**N-Acetylcadaverine**

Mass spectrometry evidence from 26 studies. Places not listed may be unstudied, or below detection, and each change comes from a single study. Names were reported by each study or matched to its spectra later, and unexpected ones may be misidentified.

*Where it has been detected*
  feces (Homo sapiens) [4 studies]
  blood plasma (Homo sapiens) [3 studies]
  urine (Homo sapiens) [3 studies]
  cecal contents (Mus musculus) [3 studies]
  colon contents (Mus musculus) [2 studies]
  feces (microbial community with Homo sapiens) [2 studies]
  head (Drosophila melanogaster) [1 study]
  fruit (Eriobotrya japonica) [1 study]
  liver (Homo sapiens) [1 study]
  esophagus (Homo sapiens) [1 study]
  blood serum (Homo sapiens) [1 study]
  bone marrow (Mus musculus) [1 study]
  cecal contents (Mus musculus with Clostridioides difficile) [1 study]
  feces (Mus musculus) [1 study]
  cecum (Mus musculus with Escherichia coli) [1 study]
  cecum (Mus musculus) [1 study]
  stomach contents (Mus musculus) [1 study]
  proximal small intestine contents (Mus musculus) [1 study]
  mid small intestine contents (Mus musculus) [1 study]
  distal small intestine contents (Mus musculus) [1 study]
  CD4+ T cells (Mus musculus) [1 study]
  rumen fluid (Ovis aries) [1 study]

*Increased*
  Crohn disease vs non-IBD controls — serum of adult people — 2.5× (n=20)
  restraint stress (collected 45 min later) vs naive — caecal contents of adult male colonized germ-free C57BL/6J mice — 1.8× (n=7)
  age 6 months vs birth — feces of infants and young children — 3.2× (n=40)
  age 24 months vs birth — feces of infants and young children — 9.2× (n=40)

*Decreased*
  amoxicillin vs vehicle — luminal contents of the cecum of C57BL/6 mice — 2.8× (n=6)
  amoxicillin vs vehicle — luminal contents of the colon of C57BL/6 mice — 3× (n=5)
  amoxicillin vs vehicle — luminal contents of the distal small intestine of C57BL/6 mice — 2.3× (n=6)
  week 4 vs week 1 after diagnosis — stool of people with primary Clostridioides difficile infection — 2.3× (n=36)